== COG6, Conserved oligomeric Golgi complex subunit 6, Saccharomyces cerevisiae [P53959] ==

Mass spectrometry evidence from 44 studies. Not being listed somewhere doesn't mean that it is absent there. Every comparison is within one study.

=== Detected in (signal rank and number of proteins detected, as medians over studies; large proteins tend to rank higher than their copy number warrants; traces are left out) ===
• cultured cells | rank 1700 of 3800 (38 studies, middle half 1500 to 2300)

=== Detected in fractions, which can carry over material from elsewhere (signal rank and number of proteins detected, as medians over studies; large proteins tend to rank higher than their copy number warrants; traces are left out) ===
• cultured cells, pellet fraction (high molecular weight complexes) | rank 170 of 830 (1 study)
• cultured cells, ER membranes, Rtn1 immunoisolation | rank 620 of 2300 (1 study)
• cultured cells, 24,000 g pellet | rank 990 of 3400 (1 study)

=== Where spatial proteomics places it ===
• golgi apparatus | yeast cells
• Golgi apparatus | yeast cells

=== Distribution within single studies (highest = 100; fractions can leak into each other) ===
• fractions of cultured cells: 24,000 g pellet 100, 12,000 g pellet 68, 78,000 g pellet 41, 6,000 g pellet 17, down to 3,000 g pellet 2

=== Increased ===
• tunicamycin (4 h) vs untreated [wild-type Saccharomyces cerevisiae cells grown in SCD medium]: 1.6× (n=4)
• tunicamycin (4 h) vs untreated, in rpn4 deletion cells [wild-type Saccharomyces cerevisiae cells grown in SCD medium]: 1.7× (n=4)
• Zeocin vs untreated, in wild-type cells [chromatin fraction of alpha-factor G1-arrested Saccharomyces cerevisiae cells]: 1.3× (n=3)
• 42 °C for 60 min vs 25 °C, Hsf1-depleted Msn2/4-deleted cells [Saccharomyces cerevisiae cells]: 2.7× (n=3)

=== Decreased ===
• prior heat shock vs no heat shock, 1 h glucose starvation [haploid Saccharomyces cerevisiae cells grown in SCD medium]: 1.5× (n=4)

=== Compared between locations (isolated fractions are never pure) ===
• Elo3-isolated ER membranes vs whole cell lysate [Saccharomyces cerevisiae cells expressing Elo3 bait grown in SCD complete medium]: 2.1× higher (n=3)
• Rtn1-isolated ER membranes vs whole cell lysate [Saccharomyces cerevisiae cells expressing Rtn1 bait grown in SCD complete medium]: 2× higher (n=3)

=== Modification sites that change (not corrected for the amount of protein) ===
• S229 phosphorylation (P53959): rapamycin for 1 h vs untreated, in npr1 deletion cells [Saccharomyces cerevisiae cells grown in synthetic dextrose complete medium]: 2.1× lower (n=3)
• S229 phosphorylation (P53959): nitrogen starvation vs exponential growth, wild type [Saccharomyces cerevisiae wild-type cells grown in synthetic dextrose complete medium]: 2.1× lower (n=6)